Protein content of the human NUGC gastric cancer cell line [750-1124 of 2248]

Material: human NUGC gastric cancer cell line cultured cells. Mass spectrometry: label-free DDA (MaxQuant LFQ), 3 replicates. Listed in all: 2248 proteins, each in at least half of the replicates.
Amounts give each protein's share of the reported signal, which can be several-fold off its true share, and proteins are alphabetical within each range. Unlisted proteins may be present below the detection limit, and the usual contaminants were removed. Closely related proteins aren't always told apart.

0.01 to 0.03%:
Gene	Protein name
A2ML1	Alpha-2-macroglobulin-like protein 1
ABCD3	ATP-binding cassette sub-family D member 3
ABCF1	ATP-binding cassette sub-family F member 1
ACADM	Medium-chain specific acyl-CoA dehydrogenase, mitochondrial
ACADS	Short-chain specific acyl-CoA dehydrogenase, mitochondrial
ACP1	Low molecular weight phosphotyrosine protein phosphatase
ACTL6A	Actin-like protein 6A
ACTR1A	Alpha-centractin
ADAR	Double-stranded RNA-specific adenosine deaminase
AGMAT	Guanidino acid hydrolase, mitochondrial
AHCYL2	Adenosylhomocysteinase 3
AK3	GTP:AMP phosphotransferase AK3, mitochondrial
AKR7A3	Aldo-keto reductase family 7 member A3
ANXA3	Annexin A3
ANXA7	Annexin A7
AP1G1	AP-1 complex subunit gamma-1
AP1M2	AP-1 complex subunit mu-2
AP3D1	AP-3 complex subunit delta-1
APMAP	Adipocyte plasma membrane-associated protein
ARF6	ADP-ribosylation factor 6
ARHGAP1	Rho GTPase-activating protein 1
ASAH1	Acid ceramidase
ASNS	Asparagine synthetase [glutamine-hydrolyzing]
ATAD3A	ATPase family AAA domain-containing protein 3A
ATL3	Atlastin-3
ATP2B1	Plasma membrane calcium-transporting ATPase 1
ATP5F1C	ATP synthase F(1) complex subunit gamma, mitochondrial
ATP5ME	ATP synthase F(0) complex subunit e, mitochondrial
ATP5MK	ATP synthase F(0) complex subunit k, mitochondrial
ATP5PD	ATP synthase peripheral stalk subunit d, mitochondrial
ATP6V1B2	V-type proton ATPase subunit B, brain isoform
ATXN2L	Ataxin-2-like protein
AUP1	Lipid droplet-regulating VLDL assembly factor AUP1
BAG2	BAG family molecular chaperone regulator 2
BCAP31	B-cell receptor-associated protein 31
BCCIP	BRCA2 and CDKN1A-interacting protein
BCLAF1	Bcl-2-associated transcription factor 1
BRIX1	Ribosome biogenesis protein BRX1 homolog
BUB3	Mitotic checkpoint protein BUB3
C11orf54	Ester hydrolase C11orf54
CAMK2D	Calcium/calmodulin-dependent protein kinase type II subunit delta
CARS1	Cysteine--tRNA ligase, cytoplasmic
CDH1	Cadherin-1
CDK1	Cyclin-dependent kinase 1
CHMP4B	Charged multivesicular body protein 4b
CKAP5	Cytoskeleton-associated protein 5
CLIC4	Chloride intracellular channel protein 4
CLINT1	Clathrin interactor 1
CLUH	Clustered mitochondria protein homolog
CNP	2',3'-cyclic-nucleotide 3'-phosphodiesterase
COASY	Bifunctional coenzyme A synthase
COPE	Coatomer subunit epsilon
CORO1C	Coronin-1C
COX5B	Cytochrome c oxidase subunit 5B, mitochondrial
CPNE1	Copine-1
CPNE3	Copine-3
CPSF6	Cleavage and polyadenylation specificity factor subunit 6
CSDE1	Cold shock domain-containing protein E1
CYB5R3	NADH-cytochrome b5 reductase 3
CYRIB	CYFIP-related Rac1 interactor B
DARS2	Aspartate--tRNA ligase, mitochondrial
DAZAP1	DAZ-associated protein 1
DCTN1	Dynactin subunit 1
DDAH1	N(G),N(G)-dimethylarginine dimethylaminohydrolase 1
DDX18	ATP-dependent RNA helicase DDX18
DDX23	Probable ATP-dependent RNA helicase DDX23
DDX42	ATP-dependent RNA helicase DDX42
DEK	Protein DEK
DHCR24	Delta(24)-sterol reductase
DIAPH1	Protein diaphanous homolog 1
DLST	Dihydrolipoyllysine-residue succinyltransferase component of 2-oxoglutarate dehydrogenase complex, mitochondrial
DNAJB1	DnaJ homolog subfamily B member 1
DNAJB11	DnaJ homolog subfamily B member 11
DNAJC3	DnaJ homolog subfamily C member 3
DNPEP	Aspartyl aminopeptidase
DSTN	Destrin
DUT	Deoxyuridine 5'-triphosphate nucleotidohydrolase, mitochondrial
DYNLL1	Dynein light chain 1, cytoplasmic
EDF1	Endothelial differentiation-related factor 1
EEA1	Early endosome antigen 1
EIF2B1	Translation initiation factor eIF2B subunit alpha
EIF3F	Eukaryotic translation initiation factor 3 subunit F
EIF3H	Eukaryotic translation initiation factor 3 subunit H
EIF3K	Eukaryotic translation initiation factor 3 subunit K
EIF4G2	Eukaryotic translation initiation factor 4 gamma 2
EIF4H	Eukaryotic translation initiation factor 4H
EIF5	Eukaryotic translation initiation factor 5
ELAVL1	ELAV-like protein 1
ELOC	Elongin-C
EML4	Echinoderm microtubule-associated protein-like 4
EPCAM	Epithelial cell adhesion molecule
EPS8L3	Epidermal growth factor receptor kinase substrate 8-like protein 3
ERH	Enhancer of rudimentary homolog
ERP44	Endoplasmic reticulum resident protein 44
ESD	S-formylglutathione hydrolase
EWSR1	RNA-binding protein EWS
F11R	Junctional adhesion molecule A
FAF2	FAS-associated factor 2
FAHD1	Oxaloacetate tautomerase FAHD1, mitochondrial
FAM120A	Constitutive coactivator of PPAR-gamma-like protein 1
FAM162A	Protein FAM162A
FDFT1	Squalene synthase
GBE1	1,4-alpha-glucan-branching enzyme
GFM1	Elongation factor G, mitochondrial
GFUS	GDP-L-fucose synthase
GLB1	Beta-galactosidase
GLOD4	Glyoxalase domain-containing protein 4
GLS	Glutaminase kidney isoform, mitochondrial
GNAS	Guanine nucleotide-binding protein G(s) subunit alpha isoforms short
GPD2	Glycerol-3-phosphate dehydrogenase, mitochondrial
GSTM3	Glutathione S-transferase Mu 3
GTPBP4	GTP-binding protein 4
H1-0	Histone H1.0
H1-1	Histone H1.1
H1-10	Histone H1.10
H1-3	Histone H1.3
HADH	Hydroxyacyl-coenzyme A dehydrogenase, mitochondrial
HARS1	Histidine--tRNA ligase, cytoplasmic
HCFC1	Host cell factor 1
HDAC1	Histone deacetylase 1
HEXB	Beta-hexosaminidase subunit beta
HINT1	Adenosine 5'-monophosphoramidase HINT1
HINT2	Adenosine 5'-monophosphoramidase HINT2
HIP1R	Huntingtin-interacting protein 1-related protein
HK1	Hexokinase-1
HMGB3	High mobility group protein B3
HMOX2	Heme oxygenase 2
HNRNPAB	Heterogeneous nuclear ribonucleoprotein A/B
HNRNPDL	Heterogeneous nuclear ribonucleoprotein D-like
HNRNPH3	Heterogeneous nuclear ribonucleoprotein H3
HSDL2	Hydroxysteroid dehydrogenase-like protein 2
IDE	Insulin-degrading enzyme
IGF2BP2	Insulin-like growth factor 2 mRNA-binding protein 2
INF2	Inverted formin-2
IPO4	Importin-4
ITGB1	Integrin beta-1
ITPA	Inosine triphosphate pyrophosphatase
IVD	Isovaleryl-CoA dehydrogenase, mitochondrial
KCTD12	BTB/POZ domain-containing protein KCTD12
KPNA2	Importin subunit alpha-1
KPNA3	Importin subunit alpha-4
KPNA4	Importin subunit alpha-3
KPNA6	Importin subunit alpha-7
KTN1	Kinectin
LACTB2	Endoribonuclease LACTB2
LAMP1	Lysosome-associated membrane glycoprotein 1
LAMTOR1	Ragulator complex protein LAMTOR1
LPP	Lipoma-preferred partner
LRBA	Lipopolysaccharide-responsive and beige-like anchor protein
LRRC47	Leucine-rich repeat-containing protein 47
LRRFIP1	Leucine-rich repeat flightless-interacting protein 1
LSM2	U6 snRNA-associated Sm-like protein LSm2
LSS	Lanosterol synthase
MAP1B	Microtubule-associated protein 1B
MAPK1	Mitogen-activated protein kinase 1
MAPRE1	Microtubule-associated protein RP/EB family member 1
MBNL1	Muscleblind-like protein 1
ME2	NAD-dependent malic enzyme, mitochondrial
MET	Hepatocyte growth factor receptor
MISP	Mitotic interactor and substrate of PLK1
MRTO4	mRNA turnover protein 4 homolog
MSN	Moesin
MTA2	Metastasis-associated protein MTA2
MTREX	Exosome RNA helicase MTR4
MYO18A	Unconventional myosin-XVIIIa
MYO1D	Unconventional myosin-Id
NAPA	Alpha-soluble NSF attachment protein
NAXE	NAD(P)H-hydrate epimerase
NBEAL2	Neurobeachin-like protein 2
NCEH1	Neutral cholesterol ester hydrolase 1
NCKAP1	Nck-associated protein 1
NDUFA10	NADH dehydrogenase [ubiquinone] 1 alpha subcomplex subunit 10, mitochondrial
NDUFA9	NADH dehydrogenase [ubiquinone] 1 alpha subcomplex subunit 9, mitochondrial
NDUFB10	NADH dehydrogenase [ubiquinone] 1 beta subcomplex subunit 10
NDUFS3	NADH dehydrogenase [ubiquinone] iron-sulfur protein 3, mitochondrial
NDUFV1	NADH dehydrogenase [ubiquinone] flavoprotein 1, mitochondrial
NIFK	MKI67 FHA domain-interacting nucleolar phosphoprotein
NMT1	Glycylpeptide N-tetradecanoyltransferase 1
NOLC1	Nucleolar and coiled-body phosphoprotein 1
NOMO2/NOMO3	BOS complex subunit NOMO2
NSUN2	RNA cytosine C(5)-methyltransferase NSUN2
NUDT5	ADP-sugar pyrophosphatase
NUP205	Nuclear pore complex protein Nup205
NUP210	Nuclear pore membrane glycoprotein 210
NUP93	Nuclear pore complex protein Nup93
OLFML1	Olfactomedin-like protein 1
OSBP	Oxysterol-binding protein 1
OTUB1	Ubiquitin thioesterase OTUB1
OVCA2	Esterase OVCA2
OXSR1	Serine/threonine-protein kinase OSR1
PAFAH1B1	Platelet-activating factor acetylhydrolase IB subunit beta
PDAP1	28 kDa heat- and acid-stable phosphoprotein
PDCD6	Programmed cell death protein 6
PDXK	Pyridoxal kinase
PES1	Pescadillo homolog
PFAS	Phosphoribosylformylglycinamidine synthase
PFKM	ATP-dependent 6-phosphofructokinase, muscle type
PGLS	6-phosphogluconolactonase
PGM1	Phosphoglucomutase-1
PHPT1	14 kDa phosphohistidine phosphatase
PICALM	Phosphatidylinositol-binding clathrin assembly protein
PIR	Pirin
PKP3	Plakophilin-3
PMM2	Phosphomannomutase 2
PMPCA	Mitochondrial-processing peptidase subunit alpha
POP1	Ribonucleases P/MRP protein subunit POP1
PPME1	Protein phosphatase methylesterase 1
PPP2R2A/PPP2R2D	Serine/threonine-protein phosphatase 2A 55 kDa regulatory subunit B alpha isoform
PRMT5	Protein arginine N-methyltransferase 5
PRPS2	Ribose-phosphate pyrophosphokinase 2
PRRC2A	Protein PRRC2A
PSMB2	Proteasome subunit beta type-2
PSMB3	Proteasome subunit beta type-3
PSMB6	Proteasome subunit beta type-6
PSMB8	Proteasome subunit beta type-8
PSMC1	26S proteasome regulatory subunit 4
PSMD13	26S proteasome non-ATPase regulatory subunit 13
PSMD14	26S proteasome non-ATPase regulatory subunit 14
PSMD4	26S proteasome non-ATPase regulatory subunit 4
PSMD7	26S proteasome non-ATPase regulatory subunit 7
PSME1	Proteasome activator complex subunit 1
PSPC1	Paraspeckle component 1
PTCD1	Pentatricopeptide repeat-containing protein 1, mitochondrial
PTPA	Serine/threonine-protein phosphatase 2A activator
PTPRK	Receptor-type tyrosine-protein phosphatase kappa
PUM3	Pumilio homolog 3
PYCARD	Apoptosis-associated speck-like protein containing a CARD
PYM1	Partner of Y14 and mago
RANBP2	E3 SUMO-protein ligase RanBP2
RANGAP1	Ran GTPase-activating protein 1
RAVER1	Ribonucleoprotein PTB-binding 1
RBBP7	Histone-binding protein RBBP7
RBM25	RNA-binding protein 25
RDH11	Retinol dehydrogenase 11
RER1	Protein RER1
RIC8A	Chaperone Ric-8A
RPA1	Replication protein A 70 kDa DNA-binding subunit
RPL26/RPL26L1	Large ribosomal subunit protein uL24
RPL28	Large ribosomal subunit protein eL28
RPL32	Large ribosomal subunit protein eL32
RPL38	Large ribosomal subunit protein eL38
RPS15	Small ribosomal subunit protein uS19
RPS26	Small ribosomal subunit protein eS26
RRM1	Ribonucleoside-diphosphate reductase large subunit
S100A14	Protein S100-A14
SARNP	SAP domain-containing ribonucleoprotein
SBDS	Ribosome maturation protein SBDS
SCRIB	Protein scribble homolog
SDHB	Succinate dehydrogenase [ubiquinone] iron-sulfur subunit, mitochondrial
SEC23A	Protein transport protein Sec23A
SETD3	Actin-histidine N-methyltransferase
SF3A1	Splicing factor 3A subunit 1
SF3A2	Splicing factor 3A subunit 2
SF3A3	Splicing factor 3A subunit 3
SH3BGRL3	SH3 domain-binding glutamic acid-rich-like protein 3
SLC16A1	Monocarboxylate transporter 1
SLC1A1	Excitatory amino acid transporter 3
SLC1A5	Neutral amino acid transporter B(0)
SLK	STE20-like serine/threonine-protein kinase
SMARCA5	SWI/SNF-related matrix-associated actin-dependent regulator of chromatin subfamily A member 5
SMC2	Structural maintenance of chromosomes protein 2
SNRNP40	U5 small nuclear ribonucleoprotein 40 kDa protein
SNRPA	U1 small nuclear ribonucleoprotein A
SOD2	Superoxide dismutase [Mn], mitochondrial
SON	Protein SON
SPR	Sepiapterin reductase
SRP68	Signal recognition particle subunit SRP68
SRP72	Signal recognition particle subunit SRP72
SRP9	Signal recognition particle 9 kDa protein
SRPRB	Signal recognition particle receptor subunit beta
SRRM2	Serine/arginine repetitive matrix protein 2
SRRT	Serrate RNA effector molecule homolog
SRSF6	Serine/arginine-rich splicing factor 6
SRSF7	Serine/arginine-rich splicing factor 7
SRSF9	Serine/arginine-rich splicing factor 9
SSBP1	Single-stranded DNA-binding protein, mitochondrial
TCERG1	Transcription elongation regulator 1
TECR	Very-long-chain enoyl-CoA reductase
THRAP3	Thyroid hormone receptor-associated protein 3
THUMPD1	THUMP domain-containing protein 1
TIMM44	Mitochondrial import inner membrane translocase subunit TIM44
TMCO1	Calcium load-activated calcium channel
TMED9	Transmembrane emp24 domain-containing protein 9
TMEM43	Transmembrane protein 43
TMOD3	Tropomodulin-3
TMT1B	Thiol S-methyltransferase TMT1B
TNKS1BP1	182 kDa tankyrase-1-binding protein
TNPO1	Transportin-1
TOP2A	DNA topoisomerase 2-alpha
TOR1AIP1	Torsin-1A-interacting protein 1
TRA2B	Transformer-2 protein homolog beta
TRNT1	CCA tRNA nucleotidyltransferase 1, mitochondrial
TSFM	Elongation factor Ts, mitochondrial
TUBA1C	Tubulin alpha-1C chain
TUBA4A	Tubulin alpha-4A chain
TUBB2A/TUBB2B	Tubulin beta-2A chain
TUBB6	Tubulin beta-6 chain
U2AF1/U2AF1L4	Splicing factor U2AF 35 kDa subunit
UBA2	SUMO-activating enzyme subunit 2
UBE2K	Ubiquitin-conjugating enzyme E2 K
UBE2L3/UBE2L5	Ubiquitin-conjugating enzyme E2 L3
UBE2V1	Ubiquitin-conjugating enzyme E2 variant 1
UBE2V2	Ubiquitin-conjugating enzyme E2 variant 2
UMPS	Uridine 5'-monophosphate synthase
UPF1	Regulator of nonsense transcripts 1
UQCR10	Cytochrome b-c1 complex subunit 9
UQCRB	Cytochrome b-c1 complex subunit 7
USP7	Ubiquitin carboxyl-terminal hydrolase 7
VASP	Vasodilator-stimulated phosphoprotein
VAT1	Synaptic vesicle membrane protein VAT-1 homolog
XPOT	Exportin-T
XRN2	5'-3' exoribonuclease 2
YBX3	Y-box-binding protein 3
ZNF185	Zinc finger protein 185

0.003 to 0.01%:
Gene	Protein
ACIN1	Apoptotic chromatin condensation inducer in the nucleus
AK4	Adenylate kinase 4, mitochondrial
AP2M1	AP-2 complex subunit mu
APEH	Acylamino-acid-releasing enzyme
ARFGEF1	Brefeldin A-inhibited guanine nucleotide-exchange protein 1
ARPC5	Actin-related protein 2/3 complex subunit 5
ASS1	Argininosuccinate synthase
BOLA2	BolA-like protein 2
CCAR1	Cell division cycle and apoptosis regulator protein 1
CES2	Cocaine esterase
CNBP	CCHC-type zinc finger nucleic acid binding protein
CTH	Cystathionine gamma-lyase
CYB5B	Cytochrome b5 type B
CYCS	Cytochrome c
DBN1	Drebrin
DDX19A/DDX19B	ATP-dependent RNA helicase DDX19A
DIS3	Exosome complex exonuclease RRP44
DRG1	Developmentally-regulated GTP-binding protein 1
DYNC1I2	Cytoplasmic dynein 1 intermediate chain 2
ESRP1	Epithelial splicing regulatory protein 1
FXR1	RNA-binding protein FXR1
GORASP2	Golgi reassembly-stacking protein 2
HDHD5	Haloacid dehalogenase-like hydrolase domain-containing 5
IDH3A	Isocitrate dehydrogenase [NAD] subunit alpha, mitochondrial
LAMA4	Laminin subunit alpha-4
MCCC1	Methylcrotonoyl-CoA carboxylase subunit alpha, mitochondrial
MGST3	Glutathione S-transferase 3, mitochondrial
MRPL37	Large ribosomal subunit protein mL37
MYG1	MYG1 exonuclease
NDUFA5	NADH dehydrogenase [ubiquinone] 1 alpha subcomplex subunit 5
NPLOC4	Nuclear protein localization protein 4 homolog
NPM3	Nucleoplasmin-3
NUDT4	Diphosphoinositol polyphosphate phosphohydrolase 2
NUP155	Nuclear pore complex protein Nup155
NUP50	Nuclear pore complex protein Nup50
PABPC4	Polyadenylate-binding protein 4
PABPN1/BCL2L2	Polyadenylate-binding protein 2
PAFAH1B2	Platelet-activating factor acetylhydrolase IB subunit alpha2
PCBD1	Pterin-4-alpha-carbinolamine dehydratase
PGM2	Phosphopentomutase
PLIN3	Perilipin-3
PSMB5	Proteasome subunit beta type-5
RBM4/RBM4B	RNA-binding protein 4
RBM8A	RNA-binding protein 8A
RPL37A	Large ribosomal subunit protein eL43
RRP12	RRP12-like protein
SART3	Spliceosome associated factor 3, U4/U6 recycling protein
SEC24C	Protein transport protein Sec24C
SF1	Splicing factor 1
SMAP	Small acidic protein
SMC1A	Structural maintenance of chromosomes protein 1A
SMC3	Structural maintenance of chromosomes protein 3
SNRNP70	U1 small nuclear ribonucleoprotein 70 kDa
TBL1XR1	F-box-like/WD repeat-containing protein TBL1XR1
TMX1	Thioredoxin-related transmembrane protein 1
TPD52	Tumor protein D52
TRMT10C	tRNA methyltransferase 10 homolog C
TXNDC12	Thioredoxin domain-containing protein 12
U2SURP	U2 snRNP-associated SURP motif-containing protein
UBTF	Nucleolar transcription factor 1
ZNF207	BUB3-interacting and GLEBS motif-containing protein ZNF207